**Trhde (Thyrotropin-releasing hormone-degrading ectoenzyme), Mus musculus**

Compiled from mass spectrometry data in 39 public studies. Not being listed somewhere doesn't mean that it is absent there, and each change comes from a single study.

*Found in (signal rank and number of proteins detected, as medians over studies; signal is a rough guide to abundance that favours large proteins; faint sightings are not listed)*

- cortex	no. 2900 of 6700 (1 study)
- primary neurons	no. 3600 of 9200 (1 study)
- cerebral cortex	no. 3700 of 7600 (2 studies, 3300 to 4000)
- nucleus accumbens	no. 3100 of 5400 (1 study)
- hippocampus	no. 3200 of 5600 (12 studies, middle half 2500 to 3300)
- dentate gyrus	no. 3300 of 4700 (1 study)
- retina	no. 4200 of 7300 (1 study)
- brain	no. 4300 of 7500 (10 studies, middle half 3600 to 4700)
- striatum	no. 4200 of 6600 (2 studies, 2900 to 5500)
- cerebellum	no. 4300 of 6900 (3 studies, 3200 to 4600)
- hippocampal neurons	no. 5500 of 8000 (1 study)
- cortical neurons	no. 5800 of 8600 (1 study)
- subcutaneous adipose tissue	no. 5900 of 8700 (1 study)
- visceral adipose tissue	no. 6000 of 8700 (1 study)

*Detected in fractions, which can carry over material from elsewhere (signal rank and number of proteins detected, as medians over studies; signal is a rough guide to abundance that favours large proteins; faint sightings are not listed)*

- brain, membranes	no. 1100 of 3900 (1 study)

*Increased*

- cerebrospinal fluid of 3-month-old C57BL/6J mice | pexidartinib (PLX3397) microglia depletion vs untreated control | 2.2x (n=9)

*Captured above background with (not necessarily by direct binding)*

- biotin-labeled proteins enriched from mouse cerebellum after in vivo photo-proximity labeling with GRID2 nanobody Nb381-DBF and labeling reagent 1 | light irradiation (100 mA) vs no light | quantified only in light 100 mA (n=2)
- biotin-labeled proteins enriched from mouse cerebellum after in vivo photo-proximity labeling with GRID2 nanobody Nb381-DBF and labeling reagent 3 (Hyd-PEG4-dBt) | light irradiation (100 mA) vs no light | 4.9x (n=2)
- biotin-labeled proteins enriched from mouse cerebellum after in vivo photo-proximity labeling with GRID2 nanobody Nb381-DBF and labeling reagent 3 (Hyd-PEG4-dBt) | light irradiation (50 mA) vs no light | 2.9x (n=2)